**Amino acids and thiols in liver of adult male rats on a Western-style diet after neonatal vehicle treatment (second HILIC positive method)**

Male Sprague Dawley rats received the sesame-oil vehicle orally on postnatal days 1, 3 and 5, as controls in a neonatal bisphenol A exposure study. From day 180 they were fed a Western-style diet high in fat, fructose and cholesterol for 60 days, and their livers were collected after an overnight fast. A second targeted HILIC positive-mode tandem mass spectrometry method measured a small set of amino acids, thiols and nucleosides.

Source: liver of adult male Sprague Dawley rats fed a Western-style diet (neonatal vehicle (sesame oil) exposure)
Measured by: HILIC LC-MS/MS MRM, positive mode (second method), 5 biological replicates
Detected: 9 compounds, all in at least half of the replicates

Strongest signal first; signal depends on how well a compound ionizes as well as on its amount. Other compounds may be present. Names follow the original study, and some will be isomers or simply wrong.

Glutathione
5'-Methylthioadenosine
Sarcosine
Pyroglutamic acid
Aminoadipic acid
2-Methylglutamic acid
Ornithine
Adenine
Methionine

Reduced glutathione is prominent, as expected for liver, alongside its breakdown product pyroglutamic acid. 5'-Methylthioadenosine, methionine and ornithine connect the methionine cycle to polyamine synthesis.